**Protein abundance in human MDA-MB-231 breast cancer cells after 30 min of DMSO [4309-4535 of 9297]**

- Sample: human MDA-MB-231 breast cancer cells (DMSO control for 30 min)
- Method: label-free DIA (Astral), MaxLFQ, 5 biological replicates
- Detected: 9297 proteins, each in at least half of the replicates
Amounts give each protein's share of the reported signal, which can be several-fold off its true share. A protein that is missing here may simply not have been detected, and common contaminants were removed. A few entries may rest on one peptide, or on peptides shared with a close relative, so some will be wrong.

RNA-binding protein 26 (RBM26) [Q5T8P6]: 16 ppm; Glutaryl-CoA dehydrogenase, mitochondrial (GCDH) [Q92947]: 16 ppm; Zinc finger FYVE domain-containing protein 21 (ZFYVE21) [Q9BQ24]: 16 ppm; NADH dehydrogenase [ubiquinone] 1 alpha subcomplex subunit 11 (NDUFA11) [Q86Y39]: 16 ppm; U3 small nucleolar ribonucleoprotein protein IMP3 (IMP3) [Q9NV31]: 16 ppm; Protein zwilch homolog (ZWILCH) [Q9H900]: 16 ppm; RNA-binding protein 41 (RBM41) [Q96IZ5]: 16 ppm; Motile sperm domain-containing protein 2 (MOSPD2) [Q8NHP6]: 16 ppm; Diphosphoinositol polyphosphate phosphohydrolase 1 (NUDT3) [O95989]: 16 ppm; Regulatory-associated protein of mTOR (RPTOR) [Q8N122]: 16 ppm; TLE family member 5 (TLE5) [Q08117]: 16 ppm; Solute carrier family 12 member 4 (SLC12A4) [Q9UP95]: 16 ppm; AMSH-like protease (STAMBPL1) [Q96FJ0]: 16 ppm; A-kinase anchor protein 10, mitochondrial (AKAP10) [O43572]: 16 ppm; Equilibrative nucleobase transporter 1 (SLC43A3) [Q8NBI5]: 16 ppm; Mitochondrial Rho GTPase 2 (RHOT2) [Q8IXI1]: 16 ppm; MIT domain-containing protein 1 (MITD1) [Q8WV92]: 16 ppm; Interferon regulatory factor 2 (IRF2) [P14316]: 16 ppm; Mediator of RNA polymerase II transcription subunit 10 (MED10) [Q9BTT4]: 16 ppm; NADH dehydrogenase [ubiquinone] 1 alpha subcomplex subunit 3 (NDUFA3) [O95167]: 16 ppm; Inactive hydroxysteroid dehydrogenase-like protein 1 (HSDL1) [Q3SXM5]: 16 ppm; Mitotic checkpoint serine/threonine-protein kinase BUB1 beta (BUB1B) [O60566]: 16 ppm; Phospholipase A and acyltransferase 3 (PLAAT3) [P53816]: 16 ppm; Polycomb protein SUZ12 (SUZ12) [Q15022]: 16 ppm; SRSF protein kinase 2 (SRPK2) [P78362]: 16 ppm; Putative ATP-dependent RNA helicase DHX57 (DHX57) [Q6P158]: 16 ppm; SHC SH2 domain-binding protein 1 (SHCBP1) [Q8NEM2]: 16 ppm; Protein capicua homolog (CIC) [Q96RK0]: 16 ppm; Transmembrane protein 70, mitochondrial (TMEM70) [Q9BUB7]: 16 ppm.
Intraflagellar transport protein 20 homolog (IFT20) [Q8IY31]: 16 ppm; DNA-3-methyladenine glycosylase (MPG) [P29372]: 16 ppm; Thioredoxin reductase 2, mitochondrial (TXNRD2) [Q9NNW7]: 16 ppm; Dimethyladenosine transferase 2, mitochondrial (TFB2M) [Q9H5Q4]: 16 ppm; Calcium/calmodulin-dependent protein kinase type II subunit gamma (CAMK2G) [Q13555]: 16 ppm; WW domain-binding protein 4 (WBP4) [O75554]: 16 ppm; E3 ubiquitin-protein ligase UBR5 (UBR5) [O95071]: 16 ppm; VPS10 domain-containing receptor SorCS2 (SORCS2) [Q96PQ0]: 16 ppm; Mitotic deacetylase-associated SANT domain protein (MIDEAS) [Q6PJG2]: 16 ppm; Cyclin-dependent kinase 2-associated protein 1 (CDK2AP1) [O14519]: 16 ppm; Macrophage colony-stimulating factor 1 (CSF1) [P09603]: 16 ppm; Protein mono-ADP-ribosyltransferase PARP14 (PARP14) [Q460N5]: 16 ppm; MOB-like protein phocein (MOB4) [Q9Y3A3]: 16 ppm; V-type proton ATPase 16 kDa proteolipid subunit c (ATP6V0C) [P27449]: 16 ppm; Riboflavin kinase (RFK) [Q969G6]: 16 ppm; Golgi-associated plant pathogenesis-related protein 1 (GLIPR2) [Q9H4G4]: 16 ppm; Anaphase-promoting complex subunit 1 (ANAPC1) [Q9H1A4]: 16 ppm; Anion exchange protein 2 (SLC4A2) [P04920]: 16 ppm; Cytoplasmic FMR1-interacting protein 2 (CYFIP2) [Q96F07]: 16 ppm; Sialin (SLC17A5) [Q9NRA2]: 16 ppm; Interferon alpha-inducible protein 27-like protein 2 (IFI27L2) [Q9H2X8]: 16 ppm; Polyamine-modulated factor 1 (PMF1) [Q6P1K2]: 16 ppm; E3 ubiquitin-protein ligase SMURF1 (SMURF1) [Q9HCE7]: 16 ppm; Adaptin ear-binding coat-associated protein 1 (NECAP1) [Q8NC96]: 16 ppm; Glutamine--fructose-6-phosphate aminotransferase [isomerizing] 2 (GFPT2) [O94808]: 16 ppm; Tyrosine-protein phosphatase non-receptor type 2 (PTPN2) [P17706]: 16 ppm; YEATS domain-containing protein 4 (YEATS4) [O95619]: 16 ppm; 28S rRNA (uridine-N(3))-methyltransferase (SPOUT1) [Q5T280]: 16 ppm; Serine racemase (SRR) [Q9GZT4]: 16 ppm.
DNA-directed RNA polymerase I subunit RPA2 (POLR1B) [Q9H9Y6]: 16 ppm; N-alpha-acetyltransferase 35, NatC auxiliary subunit (NAA35) [Q5VZE5]: 16 ppm; Arfaptin-2 (ARFIP2) [P53365]: 16 ppm; Histone-lysine N-methyltransferase EZH2 (EZH2) [Q15910]: 16 ppm; Peptide-N(4)-(N-acetyl-beta-glucosaminyl)asparagine amidase (NGLY1) [Q96IV0]: 16 ppm; Germinal-center associated nuclear protein (MCM3AP) [O60318]: 16 ppm; Inner nuclear membrane protein Man1 (LEMD3) [Q9Y2U8]: 16 ppm; Ribosome assembly protein METTL17, mitochondrial (METTL17) [Q9H7H0]: 16 ppm; Very large A-kinase anchor protein (CRYBG3) [Q68DQ2]: 16 ppm; Voltage-gated potassium channel subunit beta-2 (KCNAB2) [Q13303]: 16 ppm; Cytochrome c oxidase subunit 1 (MT-CO1) [P00395]: 16 ppm; FAST kinase domain-containing protein 5, mitochondrial (FASTKD5) [Q7L8L6]: 16 ppm; Collagen alpha-1(V) chain (COL5A1) [P20908]: 16 ppm; Histamine N-methyltransferase (HNMT) [P50135]: 16 ppm; Intracellular hyaluronan-binding protein 4 (HABP4) [Q5JVS0]: 16 ppm; WD repeat domain phosphoinositide-interacting protein 4 (WDR45) [Q9Y484]: 16 ppm; Programmed cell death protein 2 (PDCD2) [Q16342]: 15 ppm; BRISC complex subunit Abraxas 2 (ABRAXAS2) [Q15018]: 15 ppm; DDB1- and CUL4-associated factor 5 (DCAF5) [Q96JK2]: 15 ppm; BET1-like protein (BET1L) [Q9NYM9]: 15 ppm; Protein cereblon (CRBN) [Q96SW2]: 15 ppm; Translocating chain-associated membrane protein 1 (TRAM1) [Q15629]: 15 ppm; U3 small nucleolar RNA-associated protein 25 homolog (UTP25) [Q68CQ4]: 15 ppm; Integrator complex subunit 5 (INTS5) [Q6P9B9]: 15 ppm; Peptidyl-prolyl cis-trans isomerase FKBP11 (FKBP11) [Q9NYL4]: 15 ppm; Mitochondrial pyruvate carrier 1 (MPC1) [Q9Y5U8]: 15 ppm; GTP-binding protein RAD (RRAD) [P55042]: 15 ppm; Aftiphilin (AFTPH) [Q6ULP2]: 15 ppm; 1-acyl-sn-glycerol-3-phosphate acyltransferase alpha (AGPAT1) [Q99943]: 15 ppm.
Glucosamine-6-phosphate deaminase 2 (GNPDA2) [Q8TDQ7]: 15 ppm; Trafficking protein particle complex subunit 13 (TRAPPC13) [A5PLN9]: 15 ppm; Golgin subfamily A member 7 (GOLGA7) [Q7Z5G4]: 15 ppm; Sterile alpha motif domain-containing protein 9-like (SAMD9L) [Q8IVG5]: 15 ppm; Non-receptor tyrosine-protein kinase TYK2 (TYK2) [P29597]: 15 ppm; Vacuolar protein sorting-associated protein 37C (VPS37C) [A5D8V6]: 15 ppm; Diphosphoinositol polyphosphate phosphohydrolase 2 (NUDT4) [Q9NZJ9]: 15 ppm; Coiled-coil domain-containing protein 97 (CCDC97) [Q96F63]: 15 ppm; Syndecan-2 (SDC2) [P34741]: 15 ppm; Insulin receptor substrate 1 (IRS1) [P35568]: 15 ppm; Mitochondrial import inner membrane translocase subunit TIM14 (DNAJC19) [Q96DA6]: 15 ppm; Protein DDI1 homolog 2 (DDI2) [Q5TDH0]: 15 ppm; Conserved oligomeric Golgi complex subunit 4 (COG4) [Q9H9E3]: 15 ppm; 1-acyl-sn-glycerol-3-phosphate acyltransferase gamma (AGPAT3) [Q9NRZ7]: 15 ppm; Protein O-glucosyltransferase 1 (POGLUT1) [Q8NBL1]: 15 ppm; Centromere protein P (CENPP) [Q6IPU0]: 15 ppm; Band 4.1-like protein 1 (EPB41L1) [Q9H4G0]: 15 ppm; Pleckstrin homology-like domain family A member 2 (PHLDA2) [Q53GA4]: 15 ppm; Transcription factor Sp3 (SP3) [Q02447]: 15 ppm; Sodium/hydrogen exchanger 6 (SLC9A6) [Q92581]: 15 ppm; Abasic site processing protein HMCES (HMCES) [Q96FZ2]: 15 ppm; Dehydrogenase/reductase SDR family member 4 (DHRS4) [Q9BTZ2]: 15 ppm; Solute carrier family 25 member 32 (SLC25A32) [Q9H2D1]: 15 ppm; Macoilin (MACO1) [Q8N5G2]: 15 ppm; Formylglycine-generating enzyme (SUMF1) [Q8NBK3]: 15 ppm; Spermatogenesis-defective protein 39 homolog (VIPAS39) [Q9H9C1]: 15 ppm; Serine incorporator 3 (SERINC3) [Q13530]: 15 ppm; E3 ubiquitin-protein ligase RBBP6 (RBBP6) [Q7Z6E9]: 15 ppm; MYND-type zinc finger-containing chromatin reader ZMYND8 (ZMYND8) [Q9ULU4]: 15 ppm.
Zinc finger protein 511 (ZNF511) [Q8NB15]: 15 ppm; RNA-binding protein NOB1 (NOB1) [Q9ULX3]: 15 ppm; Guanine nucleotide-binding protein G(I)/G(S)/G(O) subunit gamma-11 (GNG11) [P61952]: 15 ppm; Mitochondrial import receptor subunit TOM7 homolog (TOMM7) [Q9P0U1]: 15 ppm; DnaJ homolog subfamily C member 21 (DNAJC21) [Q5F1R6]: 15 ppm; Serine/threonine-protein kinase Nek6 (NEK6) [Q9HC98]: 15 ppm; Ras GTPase-activating protein 3 (RASA3) [Q14644]: 15 ppm; Serine palmitoyltransferase 2 (SPTLC2) [O15270]: 15 ppm; SAGA-associated factor 29 (SGF29) [Q96ES7]: 15 ppm; Unconventional prefoldin RPB5 interactor 1 (URI1) [O94763]: 15 ppm; Kinesin-like protein KIF15 (KIF15) [Q9NS87]: 15 ppm; Tissue alpha-L-fucosidase (FUCA1) [P04066]: 15 ppm; Intersectin-2 (ITSN2) [Q9NZM3]: 15 ppm; Forkhead box protein P4 (FOXP4) [Q8IVH2]: 15 ppm; Microtubule cross-linking factor 1 (MTCL1) [Q9Y4B5]: 15 ppm; 2-(3-amino-3-carboxypropyl)histidine synthase subunit 2 (DPH2) [Q9BQC3]: 15 ppm; Glycerol kinase (GK) [P32189]: 15 ppm; Integrator complex subunit 14 (INTS14) [Q96SY0]: 15 ppm; Epsin-2 (EPN2) [O95208]: 15 ppm; Zinc finger and BTB domain-containing protein 7A (ZBTB7A) [O95365]: 15 ppm; Mitochondrial assembly of ribosomal large subunit protein 1 (MALSU1) [Q96EH3]: 15 ppm; CBP80/20-dependent translation initiation factor (CTIF) [O43310]: 15 ppm; LIM and cysteine-rich domains protein 1 (LMCD1) [Q9NZU5]: 15 ppm; Transmembrane protein 179B (TMEM179B) [Q7Z7N9]: 15 ppm; pre-mRNA 3' end processing protein WDR33 (WDR33) [Q9C0J8]: 15 ppm; cAMP-dependent protein kinase inhibitor gamma (PKIG) [Q9Y2B9]: 15 ppm; Ribonuclease P protein subunit p40 (RPP40) [O75818]: 15 ppm; PDZ and LIM domain protein 3 (PDLIM3) [Q53GG5]: 15 ppm; CDKN2AIP N-terminal-like protein (CDKN2AIPNL) [Q96HQ2]: 15 ppm.
SWI/SNF-related matrix-associated actin-dependent regulator of chromatin subfamily A-like protein 1 (SMARCAL1) [Q9NZC9]: 15 ppm; GH3 domain-containing protein (GHDC) [Q8N2G8]: 15 ppm; Zinc finger protein 830 (ZNF830) [Q96NB3]: 15 ppm; Nucleolar MIF4G domain-containing protein 1 (NOM1) [Q5C9Z4]: 15 ppm; SH3 domain-binding protein 4 (SH3BP4) [Q9P0V3]: 15 ppm; Transcription initiation factor IIB (GTF2B) [Q00403]: 15 ppm; Disintegrin and metalloproteinase domain-containing protein 17 (ADAM17) [P78536]: 15 ppm; Disks large homolog 3 (DLG3) [Q92796]: 15 ppm; Microphthalmia-associated transcription factor (MITF) [O75030]: 15 ppm; Dedicator of cytokinesis protein 4 (DOCK4) [Q8N1I0]: 15 ppm; Zinc finger ZZ-type and EF-hand domain-containing protein 1 (ZZEF1) [O43149]: 15 ppm; Synaptotagmin-like protein 4 (SYTL4) [Q96C24]: 15 ppm; E3 SUMO-protein ligase ZNF451 (ZNF451) [Q9Y4E5]: 15 ppm; NACHT, LRR and PYD domains-containing protein 1 (NLRP1) [Q9C000]: 15 ppm; Inhibitor of nuclear factor kappa-B kinase subunit beta (IKBKB) [O14920]: 15 ppm; Protein UXT (UXT) [Q9UBK9]: 15 ppm; Phosphatidylinositol 3,4,5-trisphosphate 3-phosphatase and dual-specificity protein phosphatase PTEN (PTEN) [P60484]: 15 ppm; Cell division cycle-associated protein 3 (CDCA3) [Q99618]: 15 ppm; Spastin (SPAST) [Q9UBP0]: 15 ppm; Peroxisome proliferator-activated receptor delta (PPARD) [Q03181]: 15 ppm, found in 4 of 5; Alpha-1,3-mannosyl-glycoprotein 4-beta-N-acetylglucosaminyltransferase B (MGAT4B) [Q9UQ53]: 15 ppm; Alpha-ketoglutarate-dependent dioxygenase FTO (FTO) [Q9C0B1]: 15 ppm; Protein YIF1B (YIF1B) [Q5BJH7]: 15 ppm; Histone-lysine N-methyltransferase EHMT1 (EHMT1) [Q9H9B1]: 15 ppm; Trimeric intracellular cation channel type B (TMEM38B) [Q9NVV0]: 15 ppm; Probable JmjC domain-containing histone demethylation protein 2C (JMJD1C) [Q15652]: 15 ppm; Pre-mRNA-processing factor 39 (PRPF39) [Q86UA1]: 15 ppm; ATP-dependent RNA helicase DDX51 (DDX51) [Q8N8A6]: 15 ppm; Charged multivesicular body protein 7 (CHMP7) [Q8WUX9]: 15 ppm.
Cyclin-K (CCNK) [O75909]: 15 ppm; DNA replication complex GINS protein PSF3 (GINS3) [Q9BRX5]: 15 ppm; Intermediate conductance calcium-activated potassium channel protein 4 (KCNN4) [O15554]: 15 ppm; Collagen alpha-1(XII) chain (COL12A1) [Q99715]: 15 ppm; Exportin-4 (XPO4) [Q9C0E2]: 15 ppm; Diacylglycerol lipase-beta (DAGLB) [Q8NCG7]: 15 ppm; Mitotic-spindle organizing protein 2B (MZT2B) [Q6NZ67]: 15 ppm; DNA primase large subunit (PRIM2) [P49643]: 15 ppm; Rho guanine nucleotide exchange factor 10-like protein (ARHGEF10L) [Q9HCE6]: 15 ppm, found in 4 of 5; Small ribosomal subunit protein bS18m (MRPS18C) [Q9Y3D5]: 15 ppm; 2-hydroxyacyl-CoA lyase 1 (HACL1) [Q9UJ83]: 15 ppm; NADH dehydrogenase [ubiquinone] 1 beta subcomplex subunit 7 (NDUFB7) [P17568]: 15 ppm; Apoptosis-stimulating of p53 protein 2 (TP53BP2) [Q13625]: 15 ppm; Thrombomodulin (THBD) [P07204]: 15 ppm; 2-aminoethanethiol dioxygenase (ADO) [Q96SZ5]: 15 ppm; Chromodomain-helicase-DNA-binding protein 1-like (CHD1L) [Q86WJ1]: 15 ppm; Ephrin type-B receptor 4 (EPHB4) [P54760]: 15 ppm; Phosphorylase b kinase regulatory subunit beta (PHKB) [Q93100]: 15 ppm; Unhealthy ribosome biogenesis protein 2 homolog (URB2) [Q14146]: 15 ppm; Ankyrin repeat and KH domain-containing protein 1 (ANKHD1) [Q8IWZ3]: 15 ppm; 7SK snRNA methylphosphate capping enzyme (MEPCE) [Q7L2J0]: 15 ppm; Keratinocyte-associated transmembrane protein 2 (KCT2) [Q8NC54]: 15 ppm; Geranylgeranyl pyrophosphate synthase (GGPS1) [O95749]: 15 ppm; Cysteine-rich PDZ-binding protein (CRIPT) [Q9P021]: 15 ppm; Intermembrane lipid transfer protein VPS13C (VPS13C) [Q709C8]: 15 ppm; Histone deacetylase 4 (HDAC4) [P56524]: 15 ppm; Probable N-acetyltransferase 14 (NAT14) [Q8WUY8]: 15 ppm; DNA/RNA-binding protein KIN17 (KIN) [O60870]: 15 ppm; Synaptopodin (SYNPO) [Q8N3V7]: 15 ppm.
Biogenesis of lysosome-related organelles complex 1 subunit 1 (BLOC1S1) [P78537]: 15 ppm; Phosphoinositide 3-kinase regulatory subunit 4 (PIK3R4) [Q99570]: 15 ppm; Epididymis-specific alpha-mannosidase (MAN2B2) [Q9Y2E5]: 15 ppm; Complex I assembly factor TIMMDC1, mitochondrial (TIMMDC1) [Q9NPL8]: 15 ppm; Transcription factor Jun (JUN) [P05412]: 15 ppm; ATPase family gene 2 protein homolog B (AFG2B) [Q9BVQ7]: 15 ppm; DNA mismatch repair protein Mlh1 (MLH1) [P40692]: 15 ppm; Small EDRK-rich factor 2 (SERF2) [P84101]: 15 ppm; Ankyrin repeat and SAM domain-containing protein 1A (ANKS1A) [Q92625]: 15 ppm; Myeloid-associated differentiation marker (MYADM) [Q96S97]: 15 ppm; Surfeit locus protein 2 (SURF2) [Q15527]: 15 ppm; Nucleolar pre-ribosomal-associated protein 1 (URB1) [O60287]: 15 ppm; F-box/LRR-repeat protein 18 (FBXL18) [Q96ME1]: 14 ppm; Mediator of RNA polymerase II transcription subunit 1 (MED1) [Q15648]: 14 ppm; Ataxin-3 (ATXN3) [P54252]: 14 ppm; Solute carrier family 12 member 9 (SLC12A9) [Q9BXP2]: 14 ppm; Apoptotic protease-activating factor 1 (APAF1) [O14727]: 14 ppm; Starch-binding domain-containing protein 1 (STBD1) [O95210]: 14 ppm; DnaJ homolog subfamily B member 4 (DNAJB4) [Q9UDY4]: 14 ppm; Torsin-2A (TOR2A) [Q5JU69]: 14 ppm; AP-4 complex subunit epsilon-1 (AP4E1) [Q9UPM8]: 14 ppm; Transmembrane protein 243 (TMEM243) [Q9BU79]: 14 ppm; Beclin-1 (BECN1) [Q14457]: 14 ppm; Myotubularin (MTM1) [Q13496]: 14 ppm.